## SPAC1639.01c (Putative fatty acid elongase 2) in Schizosaccharomyces pombe

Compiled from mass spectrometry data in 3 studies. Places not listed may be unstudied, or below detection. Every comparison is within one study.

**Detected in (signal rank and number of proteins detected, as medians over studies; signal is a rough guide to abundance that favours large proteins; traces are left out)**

  cultured cells: #2300 of 3600 (1 study)

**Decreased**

  Schizosaccharomyces pombe whole-cell lysates | phosphate-free medium for 12 h vs before starvation | 1.4-fold
  Schizosaccharomyces pombe whole-cell lysates | phosphate-free medium for 24 h vs before starvation | 2.1-fold
  culture medium of Schizosaccharomyces pombe cells grown in defined synthetic medium for 12 h | phosphate starvation for 12 h vs phosphate-replete medium | 1.8-fold (n=3)